Possible dioxygenase (Rv3161c) in Mycobacterium tuberculosis [O53311]

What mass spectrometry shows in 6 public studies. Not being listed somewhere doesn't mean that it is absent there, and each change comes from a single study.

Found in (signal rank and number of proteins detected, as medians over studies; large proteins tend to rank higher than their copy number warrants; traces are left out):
- cultured cells; #1300 of 2100 (5 studies, 98 to 1600)

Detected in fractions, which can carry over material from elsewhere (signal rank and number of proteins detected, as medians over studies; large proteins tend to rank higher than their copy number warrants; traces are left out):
- cultured cells, culture medium; #82 of 780 (1 study)

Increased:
- culture supernatant of Mycobacterium tuberculosis; telaprevir vs untreated: 1.6-fold (n=3)

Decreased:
- cell lysate of Mycobacterium tuberculosis clinical isolate S169 cultures; acid stress pH 4.5 vs pH 6.5: 1.7-fold (n=3)